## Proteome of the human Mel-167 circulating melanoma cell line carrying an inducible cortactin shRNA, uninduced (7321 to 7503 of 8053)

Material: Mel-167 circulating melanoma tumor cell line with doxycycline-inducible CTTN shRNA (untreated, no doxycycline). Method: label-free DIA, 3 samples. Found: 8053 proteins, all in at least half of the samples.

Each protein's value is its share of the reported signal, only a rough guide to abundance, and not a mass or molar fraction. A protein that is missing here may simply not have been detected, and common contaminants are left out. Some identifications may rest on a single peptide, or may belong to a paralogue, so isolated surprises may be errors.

| rank | gene | description | share (ppm) | detected in |
| --- | --- | --- | --- | --- |
| 7321 | CEP57 | Centrosomal protein of 57 kDa | 4.6 | 3/3 |
| 7322 | COL19A1 | Collagen alpha-1(XIX) chain | 4.6 | 3/3 |
| 7323 | HDDC3 | Guanosine-3',5'-bis(diphosphate) 3'-pyrophosphohydrolase MESH1 | 4.6 | 3/3 |
| 7324 | FKBPL | FK506-binding protein-like | 4.6 | 3/3 |
| 7325 | ITGA1 | Integrin alpha-1 | 4.6 | 3/3 |
| 7326 | UBN1 | Ubinuclein-1 | 4.6 | 3/3 |
| 7327 | KLHL12 | Kelch-like protein 12 | 4.6 | 3/3 |
| 7328 | DDX11 | ATP-dependent DNA helicase DDX11 | 4.6 | 3/3 |
| 7329 | ADNP2 | Activity-dependent neuroprotector homeobox protein 2 | 4.6 | 2/3 |
| 7330 | KLHL20 | Kelch-like protein 20 | 4.6 | 3/3 |
| 7331 | FAM171A1 | Protein FAM171A1 | 4.6 | 3/3 |
| 7332 | RNASET2 | Ribonuclease T2 | 4.6 | 3/3 |
| 7333 | NHEJ1 | Non-homologous end-joining factor 1 | 4.6 | 3/3 |
| 7334 | BMP1 | Bone morphogenetic protein 1 | 4.6 | 3/3 |
| 7335 | CFAP410 | Cilia- and flagella-associated protein 410 | 4.6 | 3/3 |
| 7336 | ZNF692 | Zinc finger protein 692 | 4.6 | 2/3 |
| 7337 | KIF18A | Kinesin-like protein KIF18A | 4.6 | 3/3 |
| 7338 | NPHP3 | Nephrocystin-3 | 4.6 | 3/3 |
| 7339 | PXDC1 | PX domain-containing protein 1 | 4.5 | 3/3 |
| 7340 | GALNT10 | Polypeptide N-acetylgalactosaminyltransferase 10 | 4.5 | 3/3 |
| 7341 | CRYM | Ketimine reductase mu-crystallin | 4.5 | 3/3 |
| 7342 | REEP3 | Receptor expression-enhancing protein 3 | 4.5 | 3/3 |
| 7343 | PUS10 | tRNA pseudouridine synthase Pus10 | 4.5 | 3/3 |
| 7344 | OGFOD3 | 2-oxoglutarate and iron-dependent oxygenase domain-containing protein 3 | 4.5 | 3/3 |
| 7345 | HCFC2 | Host cell factor 2 | 4.5 | 3/3 |
| 7346 | HPS1 | BLOC-3 complex member HPS1 | 4.5 | 3/3 |
| 7347 | AGAP1 | Arf-GAP with GTPase, ANK repeat and PH domain-containing protein 1 | 4.5 | 3/3 |
| 7348 | IGFBP3 | Insulin-like growth factor-binding protein 3 | 4.5 | 3/3 |
| 7349 | CDT1 | DNA replication factor Cdt1 | 4.5 | 3/3 |
| 7350 | BICD1 | Protein bicaudal D homolog 1 | 4.5 | 3/3 |
| 7351 | RIT1 | GTP-binding protein Rit1 | 4.5 | 3/3 |
| 7352 | PPM1L | Protein phosphatase 1L | 4.5 | 3/3 |
| 7353 | SIK3 | Serine/threonine-protein kinase SIK3 | 4.5 | 3/3 |
| 7354 | FAM3A | Protein FAM3A | 4.5 | 3/3 |
| 7355 | TRAK1 | Trafficking kinesin-binding protein 1 | 4.5 | 3/3 |
| 7356 | EVI5L | EVI5-like protein | 4.5 | 3/3 |
| 7357 | E4F1 | Transcription factor E4F1 | 4.4 | 3/3 |
| 7358 | ARSK | Arylsulfatase K | 4.4 | 3/3 |
| 7359 | RAD51C | DNA repair protein RAD51 homolog 3 | 4.4 | 3/3 |
| 7360 | FOXC1 | Forkhead box protein C1 | 4.4 | 3/3 |
| 7361 | JMJD7 | Bifunctional peptidase and (3S)-lysyl hydroxylase JMJD7 | 4.4 | 2/3 |
| 7362 | TP53I3 | Quinone oxidoreductase PIG3 | 4.4 | 3/3 |
| 7363 | EYA1 | Protein phosphatase EYA1 | 4.4 | 3/3 |
| 7364 | B4GALT5 | Beta-1,4-galactosyltransferase 5 | 4.4 | 2/3 |
| 7365 | IFIT2 | Interferon-induced protein with tetratricopeptide repeats 2 | 4.4 | 3/3 |
| 7366 | COL5A2 | Collagen alpha-2(V) chain | 4.4 | 3/3 |
| 7367 | COQ10B | Coenzyme Q-binding protein COQ10 homolog B, mitochondrial | 4.4 | 2/3 |
| 7368 | SNRNP35 | U11/U12 small nuclear ribonucleoprotein 35 kDa protein | 4.4 | 3/3 |
| 7369 | NPRL2 | GATOR1 complex protein NPRL2 | 4.4 | 3/3 |
| 7370 | CFAP36 | Cilia- and flagella-associated protein 36 | 4.4 | 3/3 |
| 7371 | DET1 | DET1 homolog | 4.4 | 3/3 |
| 7372 | BRD1 | Bromodomain-containing protein 1 | 4.4 | 3/3 |
| 7373 | MPND | MPN domain-containing protein | 4.4 | 3/3 |
| 7374 | MAPKAPK5 | MAP kinase-activated protein kinase 5 | 4.4 | 3/3 |
| 7375 | CCDC141 | Coiled-coil domain-containing protein 141 | 4.4 | 3/3 |
| 7376 | PSEN1 | Presenilin-1 | 4.4 | 3/3 |
| 7377 | SELENOK | Selenoprotein K | 4.4 | 2/3 |
| 7378 | ADCK5 | Uncharacterized aarF domain-containing protein kinase 5 | 4.4 | 3/3 |
| 7379 | CDCA7 | Cell division cycle-associated protein 7 | 4.4 | 3/3 |
| 7380 | DPY19L4 | Probable C-mannosyltransferase DPY19L4 | 4.4 | 3/3 |
| 7381 | IFT70B | Intraflagellar transport protein 70B | 4.4 | 2/3 |
| 7382 | ARHGDIB | Rho GDP-dissociation inhibitor 2 | 4.4 | 3/3 |
| 7383 | RUNDC1 | RUN domain-containing protein 1 | 4.4 | 3/3 |
| 7384 | IL13RA1 | Interleukin-13 receptor subunit alpha-1 | 4.3 | 3/3 |
| 7385 | ZNF724/ZNF273 | Zinc finger protein 724 | 4.3 | 3/3 |
| 7386 | KLHL26 | Kelch-like protein 26 | 4.3 | 3/3 |
| 7387 | ATP9B | Probable phospholipid-transporting ATPase IIB | 4.3 | 3/3 |
| 7388 | DONSON | Protein downstream neighbor of Son | 4.3 | 2/3 |
| 7389 | FAM124A | Protein FAM124A | 4.3 | 3/3 |
| 7390 | HEPHL1 | Ferroxidase HEPHL1 | 4.3 | 2/3 |
| 7391 | PTPRM | Receptor-type tyrosine-protein phosphatase mu | 4.3 | 3/3 |
| 7392 | OAF | Out at first protein homolog | 4.3 | 3/3 |
| 7393 | RNF139 | E3 ubiquitin-protein ligase RNF139 | 4.3 | 3/3 |
| 7394 | TMEM44 | Transmembrane protein 44 | 4.3 | 2/3 |
| 7395 | GCAT | 2-amino-3-ketobutyrate coenzyme A ligase, mitochondrial | 4.3 | 3/3 |
| 7396 | MBOAT1 | Membrane-bound glycerophospholipid O-acyltransferase 1 | 4.3 | 3/3 |
| 7397 | ATXN1 | Ataxin-1 | 4.3 | 3/3 |
| 7398 | TMEM164 | Transmembrane protein 164 | 4.3 | 3/3 |
| 7399 | ZRSR2P1/ZRSR2 | U2 small nuclear ribonucleoprotein auxiliary factor 35 kDa subunit-related protein 1 | 4.3 | 3/3 |
| 7400 | N4BP2 | NEDD4-binding protein 2 | 4.3 | 3/3 |
| 7401 | CIR1 | Corepressor interacting with RBPJ 1 | 4.3 | 3/3 |
| 7402 | MTHFS | 5-formyltetrahydrofolate cyclo-ligase | 4.3 | 3/3 |
| 7403 | ZNF587 | Zinc finger protein 587 | 4.3 | 3/3 |
| 7404 | SNX29 | Sorting nexin-29 | 4.3 | 3/3 |
| 7405 | CCDC71 | Coiled-coil domain-containing protein 71 | 4.3 | 2/3 |
| 7406 | DDX60 | Probable ATP-dependent RNA helicase DDX60 | 4.3 | 3/3 |
| 7407 | RNF5 | E3 ubiquitin-protein ligase RNF5 | 4.3 | 3/3 |
| 7408 | KIAA0232 | Uncharacterized protein KIAA0232 | 4.2 | 3/3 |
| 7409 | ZNF688 | Zinc finger protein 688 | 4.2 | 3/3 |
| 7410 | SKIL | Ski-like protein | 4.2 | 3/3 |
| 7411 | SLC66A3 | Solute carrier family 66 member 3 | 4.2 | 3/3 |
| 7412 | ZNF770 | Zinc finger protein 770 | 4.2 | 3/3 |
| 7413 | RNF41 | E3 ubiquitin-protein ligase NRDP1 | 4.2 | 3/3 |
| 7414 | SEMA5A | Semaphorin-5A | 4.2 | 3/3 |
| 7415 | ANKRD26 | Ankyrin repeat domain-containing protein 26 | 4.2 | 2/3 |
| 7416 | LGI4 | Leucine-rich repeat LGI family member 4 | 4.2 | 3/3 |
| 7417 | ARVCF | Splicing regulator ARVCF | 4.2 | 3/3 |
| 7418 | DGKH | Diacylglycerol kinase eta | 4.2 | 3/3 |
| 7419 | B3GNTL1 | Queuosine-tRNA galactosyltransferase | 4.2 | 3/3 |
| 7420 | SYTL4 | Synaptotagmin-like protein 4 | 4.2 | 3/3 |
| 7421 | EHD2 | EH domain-containing protein 2 | 4.2 | 2/3 |
| 7422 | BACH1 | Transcription regulator protein BACH1 | 4.2 | 3/3 |
| 7423 | SOS2 | Son of sevenless homolog 2 | 4.2 | 3/3 |
| 7424 | TSEN2 | tRNA-splicing endonuclease subunit Sen2 | 4.1 | 3/3 |
| 7425 | NCOA4 | Nuclear receptor coactivator 4 | 4.1 | 3/3 |
| 7426 | TSEN15 | tRNA-splicing endonuclease subunit Sen15 | 4.1 | 3/3 |
| 7427 | ALMS1 | Centrosome-associated protein ALMS1 | 4.1 | 3/3 |
| 7428 | IFFO1 | Non-homologous end joining factor IFFO1 | 4.1 | 3/3 |
| 7429 | PEX12 | Peroxisome assembly protein 12 | 4.1 | 3/3 |
| 7430 | MNT | Max-binding protein MNT | 4.1 | 3/3 |
| 7431 | CEP112 | Centrosomal protein of 112 kDa | 4.1 | 3/3 |
| 7432 | SMIM19 | Small integral membrane protein 19 | 4.1 | 3/3 |
| 7433 | B3GALNT2 | UDP-GalNAc:beta-1,3-N-acetylgalactosaminyltransferase 2 | 4.1 | 3/3 |
| 7434 | CLIP4 | CAP-Gly domain-containing linker protein 4 | 4.1 | 3/3 |
| 7435 | LGMN | Legumain | 4.1 | 3/3 |
| 7436 | TMEM268 | Transmembrane protein 268 | 4.1 | 3/3 |
| 7437 | SEPSECS | O-phosphoseryl-tRNA(Sec) selenium transferase | 4.1 | 2/3 |
| 7438 | TMEM39B | Transmembrane protein 39B | 4.1 | 3/3 |
| 7439 | BDP1 | Transcription factor TFIIIB component B'' homolog | 4.1 | 3/3 |
| 7440 | PARD3B | Partitioning defective 3 homolog B | 4.1 | 3/3 |
| 7441 | CEP135 | Centrosomal protein of 135 kDa | 4.1 | 3/3 |
| 7442 | CC2D2A | Coiled-coil and C2 domain-containing protein 2A | 4.1 | 3/3 |
| 7443 | LPIN3 | Phosphatidate phosphatase LPIN3 | 4.1 | 3/3 |
| 7444 | ATPSCKMT | ATP synthase subunit C lysine N-methyltransferase | 4.1 | 3/3 |
| 7445 | ARMC5 | Armadillo repeat-containing protein 5 | 4.1 | 3/3 |
| 7446 | ZDHHC21 | Palmitoyltransferase ZDHHC21 | 4.1 | 3/3 |
| 7447 | SHC4 | SHC-transforming protein 4 | 4.1 | 3/3 |
| 7448 | RAPGEF2 | Rap guanine nucleotide exchange factor 2 | 4.1 | 3/3 |
| 7449 | LHFPL1 | LHFPL tetraspan subfamily member 1 protein | 4.1 | 2/3 |
| 7450 | SRPX | Sushi repeat-containing protein SRPX | 4.1 | 3/3 |
| 7451 | BORCS6 | BLOC-1-related complex subunit 6 | 4.1 | 3/3 |
| 7452 | L3HYPDH | Trans-3-hydroxy-L-proline dehydratase | 4.1 | 3/3 |
| 7453 | RPUSD4 | Pseudouridylate synthase RPUSD4, mitochondrial | 4.1 | 3/3 |
| 7454 | UBAP1 | Ubiquitin-associated protein 1 | 4.1 | 3/3 |
| 7455 | FBXO46 | F-box only protein 46 | 4.1 | 3/3 |
| 7456 | CAVIN3 | Caveolae-associated protein 3 | 4.1 | 2/3 |
| 7457 | RAD51AP1 | RAD51-associated protein 1 | 4.1 | 3/3 |
| 7458 | RNF6 | E3 ubiquitin-protein ligase RNF6 | 4.1 | 3/3 |
| 7459 | HS6ST2 | Heparan-sulfate 6-O-sulfotransferase 2 | 4 | 3/3 |
| 7460 | ZNF317 | Zinc finger protein 317 | 4 | 3/3 |
| 7461 | ARSD | Arylsulfatase D | 4 | 3/3 |
| 7462 | CHRAC1 | Chromatin accessibility complex protein 1 | 4 | 3/3 |
| 7463 | CD164 | Sialomucin core protein 24 | 4 | 3/3 |
| 7464 | PLCG2 | 1-phosphatidylinositol 4,5-bisphosphate phosphodiesterase gamma-2 | 4 | 3/3 |
| 7465 | DLX1/DLX6 | Homeobox protein DLX-1 | 4 | 2/3 |
| 7466 | KLHL9 | Kelch-like protein 9 | 4 | 3/3 |
| 7467 | TRMT44 | Probable tRNA (uracil-O(2)-)-methyltransferase | 4 | 3/3 |
| 7468 | ARMCX5 | Armadillo repeat-containing X-linked protein 5 | 4 | 2/3 |
| 7469 | ELOVL6 | Very long chain fatty acid elongase 6 | 4 | 2/3 |
| 7470 | MMGT1 | ER membrane protein complex subunit 5 | 4 | 3/3 |
| 7471 | APPBP2 | Amyloid protein-binding protein 2 | 4 | 3/3 |
| 7472 | APLP2 | Amyloid beta precursor like protein 2 | 4 | 3/3 |
| 7473 | PIAS4 | E3 SUMO-protein ligase PIAS4 | 4 | 3/3 |
| 7474 | ZBTB4 | Zinc finger and BTB domain-containing protein 4 | 4 | 3/3 |
| 7475 | HIVEP1 | Zinc finger protein 40 | 4 | 2/3 |
| 7476 | STX17 | Syntaxin-17 | 4 | 3/3 |
| 7477 | GOSR2 | Golgi SNAP receptor complex member 2 | 4 | 2/3 |
| 7478 | CPAP | Centrosomal P4.1-associated protein | 4 | 3/3 |
| 7479 | MLLT10 | Protein AF-10 | 4 | 3/3 |
| 7480 | TECPR2 | Tectonin beta-propeller repeat-containing protein 2 | 4 | 2/3 |
| 7481 | TFCP2L1 | Transcription factor CP2-like protein 1 | 4 | 2/3 |
| 7482 | FOXP1 | Forkhead box protein P1 | 4 | 3/3 |
| 7483 | CRCP | DNA-directed RNA polymerase III subunit RPC9 | 4 | 3/3 |
| 7484 | PRELID2 | PRELI domain-containing protein 2 | 4 | 2/3 |
| 7485 | ARHGEF9/SPATA13/ARHGEF4 | Rho guanine nucleotide exchange factor 9 | 4 | 2/3 |
| 7486 | STARD3 | StAR-related lipid transfer protein 3 | 4 | 3/3 |
| 7487 | PGPEP1 | Pyroglutamyl-peptidase 1 | 3.9 | 3/3 |
| 7488 | TULP4 | Tubby-related protein 4 | 3.9 | 3/3 |
| 7489 | DPY19L3 | Protein C-mannosyl-transferase DPY19L3 | 3.9 | 3/3 |
| 7490 | RBM23 | Probable RNA-binding protein 23 | 3.9 | 2/3 |
| 7491 | AGO4/AGO1 | Protein argonaute-4 | 3.9 | 2/3 |
| 7492 | HAUS1 | HAUS augmin-like complex subunit 1 | 3.9 | 3/3 |
| 7493 | MVB12B | Multivesicular body subunit 12B | 3.9 | 3/3 |
| 7494 | GRAMD4 | GRAM domain-containing protein 4 | 3.9 | 3/3 |
| 7495 | TFE3 | Transcription factor E3 | 3.9 | 3/3 |
| 7496 | RAB28 | Ras-related protein Rab-28 | 3.9 | 2/3 |
| 7497 | SH3GL2 | Endophilin-A1 | 3.9 | 3/3 |
| 7498 | ANKS3 | Ankyrin repeat and SAM domain-containing protein 3 | 3.9 | 3/3 |
| 7499 | ENTREP3 | Protein ENTREP3 | 3.9 | 3/3 |
| 7500 | CNK3/IPCEF1/CNKSR3 | CNK3/IPCEF1 fusion protein | 3.9 | 3/3 |
| 7501 | CCDC138 | Coiled-coil domain-containing protein 138 | 3.9 | 3/3 |
| 7502 | HERPUD2 | Homocysteine-responsive endoplasmic reticulum-resident ubiquitin-like domain member 2 protein | 3.9 | 3/3 |
| 7503 | TERF1 | Telomeric repeat-binding factor 1 | 3.9 | 3/3 |